## Mus musculus Znf414 (Zinc finger protein 414)

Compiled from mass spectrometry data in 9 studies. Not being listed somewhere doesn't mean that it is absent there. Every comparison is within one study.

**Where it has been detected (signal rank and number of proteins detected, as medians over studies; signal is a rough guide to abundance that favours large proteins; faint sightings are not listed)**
bone marrow inflammatory monocytes — #3700 of 6700 (1 study)
embryonic stem cells — #3500 of 5800 (2 studies, 2100 to 4900)
CD4+ T cells — #4200 of 6100 (1 study)
primary neurons — #5900 of 9200 (1 study)

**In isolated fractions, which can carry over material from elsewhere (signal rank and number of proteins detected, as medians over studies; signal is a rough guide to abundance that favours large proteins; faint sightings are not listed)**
pluripotent stem cells, chromatin — #1400 of 5600 (1 study)

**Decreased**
wild-type C. rodentium-attached cells (6 dpi) vs uninfected — EpCAM+ colonic epithelial cells sorted from distal colon of C57BL/6 mice — 3.2x (n=3)
CRM12 C. rodentium-attached cells (6 dpi) vs uninfected — EpCAM+ colonic epithelial cells sorted from distal colon of C57BL/6 mice — 3.3x (n=3)
C. rodentium-attached vs non-attached cells, wild-type infection at 6 dpi — EpCAM+ colonic epithelial cells sorted from distal colon of C57BL/6 mice — 1.6x (n=3)
IgE and IL-33 vs untreated — cultured primary mouse mast cells — 2.1x (n=4)
IL-4 and IL-33 vs untreated — cultured primary mouse mast cells — 1.9x (n=4)
IgE, IL-4 and IL-33 vs untreated — cultured primary mouse mast cells — 2.6x (n=4)

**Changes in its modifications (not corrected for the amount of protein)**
S283 phosphorylation (Q9DCK4): 4OHT induction of cRAF-ErT2 (2 h) vs non-induced, both with DMSO — Erk1-knockout, Erk2-null mouse embryonic stem cells expressing analogue-sensitive Erk2 Q103A and inducible cRAF-ErT2 — 1.7x lower (n=3)
S283 phosphorylation (Q9DCK4): 1-NM-PP1 vs DMSO pretreatment, both with 4OHT induction — Erk1-knockout, Erk2-null mouse embryonic stem cells expressing analogue-sensitive Erk2 Q103A and inducible cRAF-ErT2 — 1.7x higher (n=3)